Title: Homo sapiens NCEH1 (Neutral cholesterol ester hydrolase 1) (entries 1 to 234 of 938)

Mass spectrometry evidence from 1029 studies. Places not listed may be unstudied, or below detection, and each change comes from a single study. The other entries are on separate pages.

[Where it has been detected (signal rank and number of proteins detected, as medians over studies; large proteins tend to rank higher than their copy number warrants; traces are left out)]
• low-grade serous ovarian cancer cells: no. 74 of 3400 (1 study)
• Calu-3 cells: no. 170 of 7400 (2 studies, 160 to 170)
• macrophages: no. 130 of 3600 (2 studies, 40 to 220)
• DU145 cells: no. 180 of 6200 (2 studies, 140 to 230)
• microglia: no. 210 of 7200 (1 study)
• Calu-3 cells (Homo sapiens with Severe acute respiratory syndrome coronavirus 2): no. 210 of 7400 (4 studies, 180 to 670)
• JHOC-5 cells: no. 210 of 6900 (2 studies, 130 to 290)
• SU.86.86 cells: no. 260 of 7900 (1 study)
• iPSC-derived macrophages: no. 200 of 4500 (4 studies, 70 to 1700)
• bile duct: no. 200 of 4600 (1 study)
• HSMM-C3 cells: no. 190 of 4100 (1 study)
• PEO1 cells: no. 270 of 6300 (1 study)
• amniotic fluid cells: no. 200 of 2700 (1 study)
• SW1990 cells: no. 360 of 7000 (1 study)
• monocyte-derived macrophages: no. 260 of 3400 (11 studies, middle half 160 to 380)
• MDA-MB-231-LM2 cells: no. 330 of 5600 (1 study)
• MKN45 cells: no. 240 of 2400 (1 study)
• dentate gyrus: no. 330 of 4900 (1 study)
• Capan-2 cells: no. 240 of 2400 (3 studies, 240 to 470)
• OE19 cells: no. 300 of 3200 (1 study)
• HUVEC-CS cells: no. 400 of 5900 (1 study)
• BT12 cells: no. 260 of 2400 (1 study)
• H1299 cells: no. 450 of 7300 (3 studies, 410 to 1100)
• podocytes: no. 280 of 2700 (2 studies, 220 to 350)
• placental villi (Homo sapiens with Zika virus): no. 310 of 3200 (1 study)
• 786-O cells: no. 230 of 1600 (3 studies, 200 to 510)
• germinal vesicle oocytes: no. 450 of 6000 (1 study)
• temporal cortex: no. 400 of 4800 (2 studies, 320 to 480)
• pancreatic cancer cells: no. 490 of 7000 (2 studies, 330 to 660)
• 2-cell embryo: no. 460 of 6100 (1 study)
• proximal tubular epithelial cells: no. 480 of 6400 (1 study)
• oocytes: no. 270 of 1900 (1 study)
• lung microvascular endothelial cells: no. 430 of 4600 (1 study)
• gingival fibroblasts (Homo sapiens with Human alphaherpesvirus 1): no. 460 of 5200 (1 study)
• HFF-1 cells (Homo sapiens with Human betaherpesvirus 5): no. 480 of 5100 (1 study)
• CaOV3 cells: no. 480 of 5000 (1 study)
• HMEC-1 cells: no. 400 of 3300 (1 study)
• Hs 578T cells: no. 520 of 5800 (1 study)
• PC-3 cells: no. 550 of 6400 (9 studies, middle half 450 to 660)
• EGI-1 cells: no. 530 of 5800 (1 study)
• SKOV3-IP1 cells: no. 550 of 6300 (1 study)
• Panc 10.05 cells: no. 520 of 5500 (1 study)
• IMR-90 cells: no. 610 of 7500 (1 study)
• EA.hy926 cells: no. 630 of 7900 (2 studies, 530 to 730)
• Panc-1 cells: no. 540 of 5600 (8 studies, middle half 410 to 840)
• blood: no. 420 of 3400 (1 study)
• U-87 MG cells: no. 520 of 5200 (4 studies, 62 to 920)
• HLE-B3 cells: no. 500 of 4600 (1 study)
• placental villi: no. 420 of 3200 (1 study)
• HFE145 cells: no. 360 of 2400 (1 study)
• placenta barrier model: no. 620 of 7000 (1 study)
• ReN-derived astrocytes: no. 360 of 2300 (1 study)
• LS1034 cells: no. 660 of 7900 (1 study)
• T24 cells: no. 570 of 5700 (3 studies, 410 to 940)
• HT-1080 cells: no. 540 of 5000 (5 studies, 300 to 860)
• MDA-MB-435 cells: no. 340 of 2000 (1 study)
• pancreatic stellate cells: no. 500 of 4200 (1 study)
• hTERT RPE-1 cells: no. 650 of 7100 (3 studies, 350 to 680)
• H441 cells: no. 670 of 7600 (3 studies, 450 to 890)
• SNU-387 cells: no. 620 of 6300 (2 studies, 330 to 910)
• NCI-H2030 cells: no. 590 of 5600 (2 studies, 470 to 710)
• bladder cancer cell lines: no. 550 of 4900 (1 study)
• dermal microvascular endothelial cells: no. 650 of 6700 (2 studies, 470 to 830)
• meninges: no. 420 of 2800 (2 studies, 150 to 690)
• iPSC-derived microglia: no. 560 of 4800 (4 studies, 280 to 970)
• VL-17A cells: no. 640 of 6100 (1 study)
• sonicate fluid: no. 430 of 2700 (1 study)
• bone marrow stromal stem cells: no. 500 of 3700 (1 study)
• 451Lu cells: no. 530 of 4000 (1 study)
• MIA PaCa-2 cells: no. 610 of 5100 (13 studies, middle half 510 to 910)
• RPE1 cells: no. 470 of 3000 (5 studies, 210 to 720)
• SW1710 cells: no. 430 of 2500 (1 study)
• HCCLM3 cells: no. 660 of 5800 (1 study)
• mature monocyte-derived dendritic cells (Homo sapiens with human herpesvirus 2): no. 540 of 3800 (1 study)
• HPAF-II cells: no. 450 of 2700 (3 studies, 220 to 620)
• triple-negative breast cancer cells: no. 420 of 2300 (1 study)
• ARPE-19 cells: no. 730 of 6600 (2 studies, 730 to 740)
• HBLAK cells: no. 450 of 2400 (1 study)
• KYSE-270 cells: no. 840 of 8300 (1 study)
• pericytes: no. 750 of 6500 (1 study)
• low-grade serous ovarian carcinoma cell lines: no. 690 of 5500 (1 study)
• VM-Cub-1 cells: no. 460 of 2400 (1 study)
• DKFZ-BT40 cells: no. 710 of 5600 (1 study)
• cholangiocytes: no. 820 of 7500 (1 study)
• mature monocyte-derived dendritic cells: no. 590 of 3800 (1 study)
• HMC3 cells: no. 860 of 8100 (2 studies, 190 to 1500)
• RT-112 cells: no. 490 of 2600 (1 study)
• NUGC-4 cells: no. 460 of 2300 (1 study)
• cerebral cortex: no. 710 of 5500 (5 studies, 590 to 970)
• A-498 cells: no. 710 of 5300 (2 studies, 420 to 1000)
• SUIT-2.028 cells: no. 410 of 1700 (1 study)
• monocyte-derived mature dendritic cells (Homo sapiens with Human alphaherpesvirus 2): no. 620 of 3900 (1 study)
• skull: no. 660 of 4200 (2 studies, 180 to 1100)
• hepatic stellate cells: no. 820 of 6400 (1 study)
• monocyte-derived mature dendritic cells: no. 640 of 3900 (1 study)
• astrocytes: no. 650 of 4000 (3 studies, 470 to 810)
• U251 cells: no. 770 of 5400 (3 studies, 670 to 2500)
• glioblastoma stem cells: no. 570 of 2900 (2 studies, 310 to 820)
• OE33 cells: no. 710 of 4600 (2 studies, 500 to 920)
• astrocytes (Homo sapiens with Severe acute respiratory syndrome coronavirus 2): no. 790 of 5600 (1 study)
• aortic smooth muscle cells: no. 770 of 5300 (1 study)
• A549 cells (Homo sapiens with Influenza A virus): no. 900 of 7100 (4 studies, 810 to 1100)
• Tig120 fibroblasts: no. 630 of 3500 (1 study)
• monocyte-derived mature dendritic cells (Homo sapiens with Human alphaherpesvirus 1): no. 670 of 3900 (1 study)
• mature monocyte-derived dendritic cells (Homo sapiens with human herpesvirus 1): no. 660 of 3800 (1 study)
• Caki-2 cells: no. 500 of 2100 (2 studies, 450 to 550)
• gastric cancer cell lines: no. 960 of 7500 (1 study)
• endothelial colony forming cells: no. 1000 of 8300 (1 study)
• intestine: no. 570 of 2600 (1 study)
• left ventricle: no. 790 of 5000 (5 studies, 670 to 1000)
• SUIT-2 cells: no. 540 of 2300 (2 studies, 440 to 640)
• AC16 cells: no. 900 of 6500 (2 studies, 620 to 1200)
• CFPAC-1 cells: no. 530 of 2200 (2 studies, 520 to 530)
• GAMG cells: no. 960 of 7000 (2 studies, 590 to 1300)
• astrocytes (Homo sapiens with Human immunodeficiency virus 1 with Severe acute respiratory syndrome coronavirus 2): no. 860 of 5600 (1 study)
• glioblastoma cells: no. 920 of 6400 (5 studies, 590 to 1400)
• Patu-T cells: no. 600 of 2800 (1 study)
• LM2 cells: no. 990 of 7400 (1 study)
• CA1 region of hippocampus: no. 850 of 5300 (1 study)
• bronchoalveolar lavage fluid: no. 660 of 3200 (2 studies, 140 to 1200)
• 1321N1 cells: no. 1200 of 11000 (1 study)
• heart: no. 760 of 4200 (3 studies, 690 to 800)
• MFM223 and MDA-MB-231 cells: no. 980 of 6900 (1 study)
• premotor cortex: no. 720 of 3700 (1 study)
• ACHN cells: no. 690 of 3400 (1 study)
• entorhinal cortex: no. 820 of 4800 (1 study)
• prefrontal cortex: no. 860 of 5000 (2 studies, 720 to 1000)
• PNT1A cells: no. 880 of 5300 (1 study)
• H1975 cells: no. 660 of 3000 (1 study)
• perirhinal cortex: no. 850 of 4900 (1 study)
• BT-20 cells: no. 940 of 6000 (2 studies, 440 to 1400)
• liver metastasis: no. 1000 of 7000 (1 study)
• HPAC cells: no. 800 of 4300 (2 studies, 770 to 830)
• BJ fibroblasts: no. 610 of 2500 (1 study)
• Caki-1 cells: no. 580 of 2200 (3 studies, 180 to 660)
• SCC61 cells: no. 710 of 3300 (1 study)
• H226 cells: no. 700 of 3100 (1 study)
• kidney tubular epithelial cells: no. 1200 of 9200 (1 study)
• LN-229 cells: no. 660 of 2900 (1 study)
• left ventricle myocardium: no. 650 of 2700 (2 studies, 390 to 910)
• right ventricle myocardium: no. 640 of 2600 (1 study)
• PC-3 and PC-3M cells: no. 650 of 2600 (1 study)
• glioma stem cells: no. 1100 of 7000 (3 studies, 520 to 3400)
• iPSC-derived endothelial cells: no. 1000 of 6700 (1 study)
• SK-HEP-1 cells: no. 770 of 3600 (1 study)
• BEAS-2B cells: no. 920 of 5100 (2 studies, 830 to 1000)
• substantia nigra: no. 720 of 3200 (4 studies, 360 to 910)
• AsPC-1 cells: no. 810 of 4000 (3 studies, 690 to 1100)
• blastocyst: no. 980 of 5800 (1 study)
• carotid atherosclerotic plaque: no. 860 of 4400 (1 study)
• ES-2 cells: no. 900 of 4800 (1 study)
• intrahepatic cholangiocarcinoma cell lines: no. 670 of 2700 (1 study)
• WI-38 cells: no. 660 of 2500 (1 study)
• intestinal organoid monolayers (Homo sapiens with microbial community): no. 1000 of 6300 (1 study)
• BLM cells: no. 1200 of 7700 (1 study)
• UM-UC-3 cells: no. 840 of 4100 (2 studies, 630 to 1100)
• adrenal gland: no. 1000 of 6300 (3 studies, 570 to 1000)
• SK-OV-3 cells: no. 870 of 4400 (4 studies, 830 to 990)
• iPSC-derived astrocytes: no. 1100 of 6800 (4 studies, 760 to 1200)
• SNU-423 cells: no. 1100 of 6600 (1 study)
• gingival epithelial cells: no. 450 of 1100 (1 study)
• BPH1 cells: no. 530 of 1600 (1 study)
• DKFZ-BT66 cells: no. 1000 of 5700 (1 study)
• H4 neuroglioma cells: no. 780 of 3500 (1 study)
• skull bone marrow: no. 880 of 4300 (1 study)
• dermal lymphatic endothelial cells: no. 910 of 4600 (1 study)
• valve interstitial cells: no. 1200 of 7600 (1 study)
• urothelial tumor cells: no. 820 of 3700 (1 study)
• HFFF-TERT fibroblasts (Homo sapiens with human cytomegalovirus): no. 1000 of 5800 (1 study)
• cultured cancer cells: no. 1200 of 8300 (1 study)
• olfactory neuroepithelial cells: no. 730 of 2900 (1 study)
• infected red blood cells (Plasmodium falciparum with Homo sapiens): no. 590 of 1900 (1 study)
• HFE cells: no. 560 of 1700 (1 study)
• MDA-MB-231 cells: no. 920 of 4500 (35 studies, middle half 670 to 1200)
• dermal fibroblasts: no. 1000 of 5300 (10 studies, middle half 810 to 1400)
• fibroblasts: no. 1000 of 5700 (6 studies, 440 to 2500)
• pheochromocytoma cells: no. 830 of 3600 (1 study)
• pelvis: no. 1000 of 5400 (1 study)
• H4 cells: no. 1000 of 5100 (1 study)
• A549 cells (Homo sapiens with Influenza B virus): no. 1000 of 5300 (1 study)
• N/TERT-1 keratinocytes: no. 1200 of 6900 (1 study)
• RPTEC/TERT1 cells: no. 810 of 3300 (2 studies, 720 to 900)
• coronary artery endothelial cells: no. 880 of 3900 (4 studies, 760 to 2300)
• Huh7 cells: no. 1200 of 6900 (13 studies, middle half 940 to 1700)
• placenta: no. 710 of 2500 (1 study)
• HCC38 cells: no. 440 of 960 (1 study)
• umbilical vein endothelial cells: no. 1000 of 5400 (5 studies, 600 to 1900)
• A431 cells: no. 1100 of 6200 (4 studies, 1000 to 2500)
• internal thoracic artery endothelial cells: no. 790 of 3000 (1 study)
• renal proximal tubular epithelial cells (Homo sapiens with BK polyomavirus): no. 1200 of 7500 (1 study)
• brain: no. 990 of 4700 (5 studies, 400 to 2800)
• pericytes (Homo sapiens with Severe acute respiratory syndrome coronavirus 2): no. 1200 of 6500 (1 study)
• renal proximal tubular epithelial cells: no. 1300 of 7500 (1 study)
• parietal cortex: no. 880 of 3700 (1 study)
• pericytes (Homo sapiens with Human immunodeficiency virus 1 with Severe acute respiratory syndrome coronavirus 2): no. 1200 of 6500 (1 study)
• jejunal enteroids: no. 1200 of 6700 (1 study)
• tumor pericytes: no. 1100 of 5600 (1 study)
• cervical squamous cell carcinoma cells: no. 1200 of 6300 (1 study)
• frontal cortex: no. 930 of 3900 (4 studies, 670 to 3100)
• 3D bone model: no. 860 of 3300 (1 study)
• endothelial cells: no. 770 of 2700 (2 studies, 550 to 990)
• A549-hACE2 cells (Homo sapiens with Severe acute respiratory syndrome coronavirus 2): no. 1200 of 6700 (1 study)
• trophectoderm stem cells: no. 820 of 3000 (1 study)
• cardiac fibroblasts: no. 860 of 3200 (2 studies, 650 to 1100)
• A549 cells: no. 1200 of 6300 (26 studies, middle half 830 to 1600)
• AGS cells: no. 1100 of 5300 (3 studies, 930 to 2000)
• patient-derived tumoroids: no. 1200 of 6600 (1 study)
• temporal lobe: no. 940 of 3800 (1 study)
• anterior lens capsule: no. 1100 of 5500 (1 study)
• HPNE cells: no. 1100 of 4900 (1 study)
• hippocampus: no. 1000 of 4100 (4 studies, 800 to 2000)
• A1847 cells: no. 1000 of 4400 (1 study)
• KGN cells: no. 1000 of 4100 (3 studies, 710 to 1600)
• SK-MEL-28 cells: no. 1300 of 7000 (2 studies, 970 to 1700)
• A549-hACE2 cells: no. 1300 of 6700 (1 study)
• CuFi-5 cells: no. 960 of 3700 (1 study)
• occipital cortex: no. 980 of 3800 (1 study)
• NCI-H1975 cells: no. 1200 of 5500 (2 studies, 920 to 1400)
• monocytes (Homo sapiens with Zika virus): no. 860 of 2800 (1 study)
• skin fibroblasts: no. 1000 of 4100 (9 studies, middle half 860 to 1200)
• cancer cell lines: no. 1300 of 6600 (1 study)
• myocardium: no. 860 of 2800 (1 study)
• QBI-293 cells: no. 1400 of 7000 (1 study)
• HFF-1 cells: no. 1100 of 4700 (4 studies, 880 to 2100)
• HCC1937 cells: no. 1000 of 4100 (1 study)
• dental pulp stem cells: no. 1100 of 4400 (1 study)
• BT40 cells: no. 1100 of 4600 (1 study)
• pancreatic tumor epithelium: no. 930 of 3200 (1 study)
• BJ-5ta cells: no. 1300 of 6400 (1 study)
• OVCAR-8 cells: no. 1300 of 6000 (3 studies, 1200 to 1400)
• H1688 cells: no. 770 of 2200 (1 study)
• NUGC cells: no. 790 of 2200 (1 study)
• urothelial tumoroids: no. 1000 of 3800 (1 study)
• GP2d cells: no. 1300 of 6200 (1 study)